Title: Arabidopsis thaliana At5g05210 – AT5g05210/K2A11_8

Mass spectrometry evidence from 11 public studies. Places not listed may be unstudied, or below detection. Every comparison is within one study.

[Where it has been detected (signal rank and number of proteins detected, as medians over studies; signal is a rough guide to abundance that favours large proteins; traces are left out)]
- mature pollen — rank 1400 of 3700 (1 study)
- whole plant — rank 3400 of 8500 (2 studies, 2900 to 3900)
- seedling — rank 3400 of 5800 (3 studies, 1600 to 3500)
- seed — rank 4800 of 7800 (1 study)

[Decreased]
- Cvi-0 vs Col-0, imbibed seeds, monosomal fraction, in seeds of Arabidopsis thaliana accession Cvi-0 vs seeds of Arabidopsis thaliana accession Col-0: 5.3× (n=3)
- Cvi-0 vs Col-0, imbibed seeds, polysomal fraction, in seeds of Arabidopsis thaliana accession Cvi-0 vs seeds of Arabidopsis thaliana accession Col-0: 3.8× (n=3)
- carbon starvation vs control with carbon, in Arabidopsis thaliana Col-0 plants: 2.4× (n=4)
- nitrogen starvation vs control with nitrogen, in Arabidopsis thaliana Col-0 plants: 3.7× (n=4)
- nitrogen starvation vs control with nitrogen, in atg5 knockout, in Arabidopsis thaliana plants: quantified only in atg5 control (n=4)
- nitrogen starvation vs control with nitrogen, in atg7 knockout, in Arabidopsis thaliana plants: quantified only in atg7 control (n=4)

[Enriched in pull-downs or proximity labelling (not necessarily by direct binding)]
- SPL-GFP anti-GFP pull-down vs input, in anti-GFP pull-downs from nuclear extracts of induced inflorescences of Arabidopsis thaliana pSPL:SPL-GFP pAP1:AP1-GR ap1 cal plants at 9 days after induction vs nuclear extracts of induced inflorescences of Arabidopsis thaliana pSPL:SPL-GFP pAP1:AP1-GR ap1 cal plants at 9 days after induction: 4.1× (n=4)
- VRN1-FLAG line #24 IP vs IP in wild type without the transgene, in anti-FLAG immunoprecipitates from crosslinked nuclei of Arabidopsis thaliana seedlings: 11× (n=2)
- VRN1-FLAG line #37 IP vs IP in wild type without the transgene, in anti-FLAG immunoprecipitates from crosslinked nuclei of Arabidopsis thaliana seedlings: 19× (n=2)
- TurboID-ROP6 pull-down vs TurboID-YFP alone, both mock-treated, in streptavidin pull-downs from 7-day-old Arabidopsis thaliana seedlings expressing TurboID-Venus-ROP6 vs streptavidin pull-downs from 7-day-old Arabidopsis thaliana seedlings expressing TurboID-YFP: 4.2× (n=3)
- TurboID-ROP6 pull-down vs TurboID-YFP alone, both IAA-treated, in streptavidin pull-downs from 7-day-old Arabidopsis thaliana seedlings expressing TurboID-Venus-ROP6 vs streptavidin pull-downs from 7-day-old Arabidopsis thaliana seedlings expressing TurboID-YFP: 3.3× (n=3)